Arabidopsis thaliana PAP29 (Probable inactive purple acid phosphatase 29)

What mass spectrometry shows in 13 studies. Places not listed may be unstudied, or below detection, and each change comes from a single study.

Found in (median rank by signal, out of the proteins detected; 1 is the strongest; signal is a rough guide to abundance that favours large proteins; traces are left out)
• seed [rank 1100 of 4600 (2 studies, 440 to 1700)]
• whole plant [rank 3100 of 10000 (1 study)]
• shoot [rank 2600 of 6100 (2 studies, 1700 to 3500)]
• seedling [rank 2600 of 4900 (5 studies, 2400 to 3600)]

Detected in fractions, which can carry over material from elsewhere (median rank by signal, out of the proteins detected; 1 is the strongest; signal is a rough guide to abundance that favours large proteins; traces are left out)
• rosette, apoplast [rank 240 of 820 (1 study)]
• seed, monosomes [rank 1900 of 6300 (1 study)]

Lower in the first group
• imbibed (48 h) vs after-ripened seeds, monosomal fraction — seeds of Arabidopsis thaliana accession Col-0 — 2.6-fold (n=3)
• imbibed (48 h) vs after-ripened seeds, monosomal fraction — seeds of Arabidopsis thaliana accession Cvi-0 — 3.6-fold (n=3)
• 150 mM NaCl for 2 days vs untreated, in Col-0 — seedlings of Arabidopsis thaliana Col-0 — 2.4-fold (n=3)
• var1-1 mutant vs wild type, under cold stress at 12 °C — whole Arabidopsis thaliana plants — 2.2-fold (n=3)
• nitrogen starvation vs control with nitrogen, in atg5 knockout — Arabidopsis thaliana plants — quantified only in atg5 control (n=4)

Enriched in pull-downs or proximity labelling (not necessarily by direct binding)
• TurboID-ROP6 pull-down vs TurboID-YFP alone, both IAA-treated — streptavidin pull-downs from 7-day-old Arabidopsis thaliana seedlings expressing TurboID-Venus-ROP6 vs streptavidin pull-downs from 7-day-old Arabidopsis thaliana seedlings expressing TurboID-YFP — 7.6-fold (n=3)